## Zymomonas mobilis leuD, 3-isopropylmalate dehydratase small subunit

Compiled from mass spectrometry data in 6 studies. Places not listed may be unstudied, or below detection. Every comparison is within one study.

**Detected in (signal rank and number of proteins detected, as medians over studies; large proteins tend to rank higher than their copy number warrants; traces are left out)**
- cultured cells: #350 of 1500 (6 studies, 220 to 530)

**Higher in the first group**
- Zymomonas mobilis ZM4 cultures grown anaerobically; 100% hydrolysate vs minimal medium: 2.1× (n=3)

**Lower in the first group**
- Zymomonas mobilis ZM4 cells grown in rich medium with glucose; aerobic vs anaerobic growth, rich medium, growth phase: 1.7× (n=3)
- Zymomonas mobilis ZM4 cells grown in rich medium with glucose; aerobic vs anaerobic growth, rich medium, stationary phase: 1.5× (n=3)